== PC 18:0_22:3 ==

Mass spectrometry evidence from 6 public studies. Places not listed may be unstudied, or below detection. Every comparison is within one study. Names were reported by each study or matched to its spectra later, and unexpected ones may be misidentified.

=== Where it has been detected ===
1771 cells (Canis lupus familiaris); 1 study
17CM98 cells (Canis lupus familiaris); 1 study
Abram cells (Canis lupus familiaris); 1 study
Angus cells (Canis lupus familiaris); 1 study
Bliley cells (Canis lupus familiaris); 1 study
C2 cells (Canis lupus familiaris); 1 study
CML10C2 cells (Canis lupus familiaris); 1 study
CML6M cells (Canis lupus familiaris); 1 study
CMT12 cells (Canis lupus familiaris); 1 study
CMT27 cells (Canis lupus familiaris); 1 study
CTAC cells (Canis lupus familiaris); 1 study
Cindy-HSA cells (Canis lupus familiaris); 1 study
D17 cells (Canis lupus familiaris); 1 study
DH82 cells (Canis lupus familiaris); 1 study
Den-HSA cells (Canis lupus familiaris); 1 study
Gracie cells (Canis lupus familiaris); 1 study
HMPOS cells (Canis lupus familiaris); 1 study
Jones cells (Canis lupus familiaris); 1 study
McKinley cells (Canis lupus familiaris); 1 study
Moresco cells (Canis lupus familiaris); 1 study
OS24 cells (Canis lupus familiaris); 1 study
OSA8 cells (Canis lupus familiaris); 1 study
PARKS cells (Canis lupus familiaris); 1 study
SB cells (Canis lupus familiaris); 1 study
STSA-1 cells (Canis lupus familiaris); 1 study
Tyler1 cells (Canis lupus familiaris); 1 study
Tyler2 cells (Canis lupus familiaris); 1 study
Yamane cells (Canis lupus familiaris); 1 study
iPSC-derived cardiomyocytes (Homo sapiens); 1 study
A549 cells (Homo sapiens); 1 study
A549 cells (Homo sapiens with Rickettsia parkeri); 1 study
brain (Mesocricetus auratus); 1 study
embryonic fibroblasts (Mus musculus); 1 study

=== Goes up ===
lauric acid-rich diet vs normal chow, both with vehicle [plasma of female mice with experimental autoimmune encephalomyelitis]: 5.5× (n=9)